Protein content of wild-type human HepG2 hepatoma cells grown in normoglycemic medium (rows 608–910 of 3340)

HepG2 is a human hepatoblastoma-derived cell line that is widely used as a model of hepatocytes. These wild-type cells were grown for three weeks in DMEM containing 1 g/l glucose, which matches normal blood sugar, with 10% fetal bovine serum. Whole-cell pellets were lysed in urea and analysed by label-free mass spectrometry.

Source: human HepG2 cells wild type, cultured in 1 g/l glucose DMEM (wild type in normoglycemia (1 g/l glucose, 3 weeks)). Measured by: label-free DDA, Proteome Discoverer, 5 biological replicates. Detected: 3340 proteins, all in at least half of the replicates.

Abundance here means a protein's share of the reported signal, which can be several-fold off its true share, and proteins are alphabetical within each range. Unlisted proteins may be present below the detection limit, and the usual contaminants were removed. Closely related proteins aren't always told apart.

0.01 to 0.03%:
- A1BG
- ABCB1
- ACAA1
- ACOT7
- ACP1
- ACSL1
- ACTG1
- AGT
- AGXT
- AIMP1
- AKR7A2
- ALDH5A1
- ANP32A
- ANPEP
- APEH
- API5
- APRT
- ARF3
- ASAH1
- ASL
- ASPH
- ASPSCR1
- ATP1B1
- ATP1B3
- ATP5F1C
- ATP5PB
- ATP6V1A
- ATP6V1E1
- ATXN2L
- AZGP1
- BAIAP2
- BAX
- BPIFB2
- BTF3
- C2orf72
- C3
- CALD1
- CAMSAP3
- CAPRIN1
- CARHSP1
- CBX3
- CCAR1
- CCDC47
- CD2BP2
- CDC37
- CHCHD3
- CHDH
- CHMP1B
- CISD2
- CLDN6
- CLIC4
- CMPK1
- COLGALT1
- COMT
- COPB2
- COX4I1
- COX6A1
- COX6C
- CPE
- CPOX
- CPSF7
- CSE1L
- CST3
- CSTF2
- CTNND1
- CYB5B
- CYP27A1
- DDI2
- DDRGK1
- DDX21
- DDX46
- DDX47
- DHX15
- DKC1
- DNM2
- DUT
- EDC4
- EEA1
- EEF1E1
- EIF3I
- EMG1
- ESYT1
- EZR
- FABP5
- FAH
- FAHD1
- FARSB
- FAU
- FIP1L1
- FKBP2
- FXN
- GALM
- GART
- GATAD2A
- GGT1
- GLS
- GMPS
- GNL2
- GNL3
- GNPDA1
- GNS
- GOLGA5
- GORASP2
- GSPT1
- GSR
- GSTK1
- GSTO1
- H1-2
- HACD2
- HADH
- HCFC1
- HINT2
- HK2
- HMGA1
- HMGA2
- HMGCL
- HMGN1
- HMGN4
- HNRNPAB
- HNRNPDL
- HNRNPUL1
- HSD17B10
- HSD17B12
- HSDL2
- IARS1
- IDH3A
- IGF2BP2
- ISOC2
- ITPA
- IVD
- JUP
- KIF5B
- LARP1
- LBR
- LETM1
- LIMA1
- LIN7C
- LRPAP1
- LSM12
- LYPLA2
- LYZ
- MCM2
- MMUT
- MPDU1
- MRPL1
- MRPL15
- MRPL45
- MRPS23
- MRPS26
- MRPS30
- MTCH2
- MTDH
- MTHFD1L
- MTHFS
- MYDGF
- MYG1
- MYO1B
- NAP1L4
- NASP
- NBR1
- NDUFA12
- NDUFA13
- NDUFB10
- NDUFB11
- NDUFC2
- NDUFS5
- NDUFS6
- NFS1
- NSF
- NUCB1
- NUCKS1
- NUMA1
- NUP214
- NUP93
- NUP98
- OCIAD1
- OCLN
- OGDH
- OLA1
- PABPN1
- PAFAH1B3
- PAK2
- PARD6B
- PCMT1
- PCNA
- PDCD11
- PDF
- PDHA1
- PDIA5
- PDXDC1
- PEG10
- PFKL
- PGLS
- PGM1
- PGM3
- PHPT1
- PLPBP
- PMPCA
- PNPT1
- POLDIP3
- PPA1
- PPIF
- PPM1G
- PPP2R1A
- PQBP1
- PRDX4
- PREB
- PRKAR2A
- PRMT5
- PRPF8
- PRRC2A
- PSMA7
- PSMB6
- PSMC2
- PSMC3
- PSMC4
- PTGES2
- PYCR2
- PYGB
- QDPR
- RAB7A
- RACK1
- RAE1
- RANGAP1
- RBM3
- RBM8A
- RCC1
- RMI2
- RPL17
- RPL29
- RPL9
- RPLP2
- RPS15A
- RPS25
- RPS29
- RPS8
- RSL1D1
- RUVBL1
- SART1
- SART3
- SCAMP3
- SCFD1
- SCO1
- SCRIB
- SDF2L1
- SEC22B
- SEC23A
- SEC24C
- SEPTIN9
- SF3A3
- SF3B3
- SLC25A1
- SLC25A10
- SNRNP40
- SNRPA
- SNRPG
- SNW1
- SNX3
- SOD2
- SON
- SORD
- SQOR
- SRP14
- SRRT
- SRSF9
- SSRP1
- ST6GAL1
- STAU1
- SUCLA2
- SUGT1
- SULT2A1
- SUMO2
- TARDBP
- TCEA1
- TECR
- TFPI
- TJP1
- TMCO1
- TMED10
- TMEM59
- TMPO
- TMX1
- TOR1AIP1
- TPD52L2
- TPP2
- TST
- TTLL12
- TXNDC17
- TXNRD1
- U2AF2
- U2SURP
- UBA2
- UBE2I
- UBE2V2
- UGP2
- UPF2
- USP5
- VAPA
- VAPB
- XRN2
- YES1
- ZNF326
- ZYX